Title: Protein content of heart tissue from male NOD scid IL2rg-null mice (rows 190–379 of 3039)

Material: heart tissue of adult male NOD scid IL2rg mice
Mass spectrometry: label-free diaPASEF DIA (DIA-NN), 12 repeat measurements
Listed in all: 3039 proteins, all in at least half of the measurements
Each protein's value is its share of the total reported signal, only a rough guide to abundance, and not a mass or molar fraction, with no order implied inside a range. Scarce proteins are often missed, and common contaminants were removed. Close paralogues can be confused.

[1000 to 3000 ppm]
Caveolin-1 (Cav1); Platelet glycoprotein 4 (Cd36); MICOS complex subunit Mic19 (Chchd3); CDGSH iron-sulfur domain-containing protein 1 (Cisd1); Carnitine O-acetyltransferase (Crat); Heat shock protein beta-6 (Hspb6); Isocitrate dehydrogenase [NAD] subunit gamma 1, mitochondrial (Idh3g); MICOS complex subunit Mic60 (Immt); Galectin-1 (Lgals1); Myosin-6 (Myh6); NADH dehydrogenase [ubiquinone] 1 alpha subcomplex subunit 5 (Ndufa5); NADH dehydrogenase [ubiquinone] 1 alpha subcomplex subunit 9, mitochondrial (Ndufa9); NADH dehydrogenase [ubiquinone] 1 beta subcomplex subunit 1 (Ndufb1); NADH dehydrogenase [ubiquinone] 1 beta subcomplex subunit 9 (Ndufb9); Parkinson disease protein 7 homolog (Park7); Prohibitin 1 (Phb1); Prohibitin-2 (Phb2); Ubiquitin-ribosomal protein eS31 fusion protein (Rps27a).
Methanethiol oxidase (Selenbp1); Tubulin beta-2A chain (Tubb2a); Non-selective voltage-gated ion channel VDAC3 (Vdac3); 14-3-3 protein gamma (Ywhag).

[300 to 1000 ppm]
Acyl-CoA dehydrogenase family member 10 (Acad10); Acyl-coenzyme A thioesterase 2, mitochondrial (Acot2); Acetyl-coenzyme A synthetase 2-like, mitochondrial (Acss1); Alpha-actinin-2 (Actn2); Acylphosphatase-2 (Acyp2); Alcohol dehydrogenase class-3 (Adh5); Inactive ADP-ribosyltransferase ARH2 (Adprhl1); Adenylosuccinate synthetase isozyme 1 (Adss1); Alpha-2-HS-glycoprotein (Ahsg); Apoptosis-inducing factor 1, mitochondrial (Aifm1); GTP:AMP phosphotransferase AK3, mitochondrial (Ak3); Aldose reductase-related protein 2 (Akr1b8); Aldehyde dehydrogenase, mitochondrial (Aldh2); Delta-1-pyrroline-5-carboxylate dehydrogenase, mitochondrial (Aldh4a1); Succinate-semialdehyde dehydrogenase, mitochondrial (Aldh5a1); Methylmalonate-semialdehyde/malonate-semialdehyde dehydrogenase [acylating], mitochondrial (Aldh6a1); Annexin A2 (Anxa2); Annexin A5 (Anxa5); Annexin A6 (Anxa6); C->U-editing enzyme APOBEC-2 (Apobec2); MICOS complex subunit Mic27 (Apool); Rho GDP-dissociation inhibitor 1 (Arhgdia); ATPase inhibitor, mitochondrial (Atp5if1); Methylglutaconyl-CoA hydratase, mitochondrial (Auh); Branched-chain-amino-acid aminotransferase, mitochondrial (Bcat2); Basigin (Bsg).
Complement component 1 Q subcomponent-binding protein, mitochondrial (C1qbp); Complement C3 (C3); Carbonic anhydrase 1 (Ca1); Carbonic anhydrase 2 (Ca2); Caveolin-3 (Cav3); Caveolae-associated protein 2 (Cavin2); Caveolae-associated protein 4 (Cavin4); Cadherin-13 (Cdh13); Carboxylesterase 1C (Ces1c); Cofilin-1 (Cfl1); Coiled-coil-helix-coiled-coil-helix domain-containing protein 2 (Chchd2); Citramalyl-CoA lyase, mitochondrial (Clybl); Atypical kinase COQ8A, mitochondrial (Coq8a); Cytochrome c oxidase subunit 7A2, mitochondrial (Cox7a2); Cytochrome c oxidase subunit 7A2-like, mitochondrial (Cox7a2l); Cytochrome c oxidase subunit 7C, mitochondrial (Cox7c); Carnitine O-palmitoyltransferase 2, mitochondrial (Cpt2); Cathepsin D (Ctsd); Cytochrome b5 (Cyb5a); D-glutamate cyclase, mitochondrial (Dglucy); Dihydroorotate dehydrogenase (quinone), mitochondrial (Dhodh); Dehydrogenase/reductase SDR family member 4 (Dhrs4); Destrin (Dstn); Enoyl-CoA delta isomerase 2 (Eci2); Elongation factor 2 (Eef2); EH domain-containing protein 2 (Ehd2).
EH domain-containing protein 4 (Ehd4); Alpha-enolase (Eno1); Bifunctional epoxide hydrolase 2 (Ephx2); Persulfide dioxygenase ETHE1, mitochondrial (Ethe1); Fatty acid-binding protein 5 (Fabp5); Oxaloacetate tautomerase FAHD1, mitochondrial (Fahd1); Fibrinogen alpha chain (Fga); Four and a half LIM domains protein 2 (Fhl2); Ferritin heavy chain (Fth1); Lactoylglutathione lyase (Glo1); Glutathione S-transferase A4 (Gsta4); Glutathione S-transferase kappa 1 (Gstk1); Glutathione S-transferase Mu 2 (Gstm2); Glutathione S-transferase omega-1 (Gsto1); Glutathione S-transferase P 1 (Gstp1); Histone H1.2 (H1-2); Histone H2A type 2-C (H2ac20); Histone H2B type 1-M (H2bc14); Histone H4 (H4c1); Protein-cysteine N-palmitoyltransferase HHAT-like protein (Hhatl); 3-hydroxyisobutyrate dehydrogenase, mitochondrial (Hibadh); 3-hydroxyisobutyryl-CoA hydrolase, mitochondrial (Hibch); HIG1 domain family member 1A, mitochondrial (Higd1a); Hexokinase-1 (Hk1); Hexokinase-2 (Hk2); High mobility group protein B1 (Hmgb1).
Hemopexin (Hpx); (3R)-3-hydroxyacyl-CoA dehydrogenase (Hsd17b8); Hydroxysteroid dehydrogenase-like protein 2 (Hsdl2); Endoplasmin (Hsp90b1); Heat shock protein beta-1 (Hspb1); Isocitrate dehydrogenase [NADP] cytoplasmic (Idh1); Isochorismatase domain-containing protein 2A (Isoc2a); Alpha-ketoglutarate dehydrogenase component 4 (Kgd4); Kininogen-1 (Kng1); Lon protease homolog, mitochondrial (Lonp1); Lumican (Lum); Acyl-protein thioesterase 1 (Lypla1); ADP-ribose glycohydrolase MACROD1 (Macrod1); Microtubule-associated protein 4 (Map4); Mitofusin-1 (Mfn1); Mitochondrial pyruvate carrier 2 (Mpc2); Moesin (Msn); Mitochondrial carrier homolog 2 (Mtch2); Cytochrome c oxidase subunit 1 (Mtco1); Mitochondrial fission process protein 1 (Mtfp1); NADH-ubiquinone oxidoreductase chain 1 (Mtnd1); NADH-ubiquinone oxidoreductase chain 4 (Mtnd4); NADH-ubiquinone oxidoreductase chain 5 (Mtnd5); Metaxin-2 (Mtx2); Myosin light chain 4 (Myl4); NADH dehydrogenase [ubiquinone] 1 alpha subcomplex subunit 1 (Ndufa1).
NADH dehydrogenase [ubiquinone] 1 alpha subcomplex subunit 11 (Ndufa11); Acyl carrier protein, mitochondrial (Ndufab1); NADH dehydrogenase [ubiquinone] 1 beta subcomplex subunit 11, mitochondrial (Ndufb11); NADH dehydrogenase [ubiquinone] 1 beta subcomplex subunit 4 (Ndufb4); NADH dehydrogenase [ubiquinone] 1 beta subcomplex subunit 5, mitochondrial (Ndufb5); NADH dehydrogenase [ubiquinone] 1 beta subcomplex subunit 6 (Ndufb6); NADH dehydrogenase [ubiquinone] 1 subunit C2 (Ndufc2); NADH dehydrogenase [ubiquinone] iron-sulfur protein 4, mitochondrial (Ndufs4); NADH dehydrogenase [ubiquinone] iron-sulfur protein 5 (Ndufs5); Nebulette (Nebl); Nucleoside diphosphate kinase A (Nme1); Puromycin-sensitive aminopeptidase (Npepps); Poly(rC)-binding protein 1 (Pcbp1); Poly(rC)-binding protein 2 (Pcbp2); Propionyl-CoA carboxylase alpha chain, mitochondrial (Pcca); Propionyl-CoA carboxylase beta chain, mitochondrial (Pccb); Pyruvate dehydrogenase protein X component, mitochondrial (Pdhx); Profilin-1 (Pfn1); Phosphoglucomutase-1 (Pgm1); Plakophilin-2 (Pkp2); Perilipin-4 (Plin4); Peptidyl-prolyl cis-trans isomerase F, mitochondrial (Ppif); Protein phosphatase Mn(2+)-dependent 1K (Ppm1k); Serine/threonine-protein phosphatase 2A 65 kDa regulatory subunit A alpha isoform (Ppp2r1a); Prosaposin (Psap); Prostaglandin reductase 2 (Ptgr2).
Prothymosin alpha (Ptma); Glycogen phosphorylase, brain form (Pygb); Pregnancy zone protein (Pzp); Ras-related protein Rab-1B (Rab1b); Receptor expression-enhancing protein 5 (Reep5); Large ribosomal subunit protein uL15 (Rpl27a); Ryanodine receptor 3 (Ryr3); Protein S100-A1 (S100a1); Sorting and assembly machinery component 50 homolog (Samm50); Sterol carrier protein 2 (Scp2); Succinate dehydrogenase cytochrome b560 subunit, mitochondrial (Sdhc); Alpha-1-antitrypsin 1-2 (Serpina1b); Antithrombin-III (Serpinc1); Serpin H1 (Serpinh1); Monocarboxylate transporter 1 (Slc16a1); Electrogenic aspartate/glutamate antiporter SLC25A13, mitochondrial (Slc25a13); Mitochondrial carnitine/acylcarnitine carrier protein (Slc25a20); ADP/ATP translocase 4 (Slc25a31); Band 3 anion transport protein (Slc4a1); Sepiapterin reductase (Spr); Succinate--CoA ligase [GDP-forming] subunit beta, mitochondrial (Suclg2); Transgelin (Tagln); Transgelin-2 (Tagln2); Mitochondrial import inner membrane translocase subunit Tim13 (Timm13); Thymosin beta-4 (Tmsb4x); Translationally-controlled tumor protein (Tpt1).
Tripartite motif-containing protein 72 (Trim72); Transthyretin (Ttr); Tubulin alpha-1C chain (Tuba1c); Thioredoxin (Txn); Ubiquitin-like modifier-activating enzyme 1 (Uba1); Ubiquitin-conjugating enzyme E2 N (Ube2n); Ubiquitin carboxyl-terminal hydrolase 24 (Usp24); Vinculin (Vcl); Transitional endoplasmic reticulum ATPase (Vcp); 14-3-3 protein epsilon (Ywhae); 14-3-3 protein theta (Ywhaq); 14-3-3 protein zeta/delta (Ywhaz).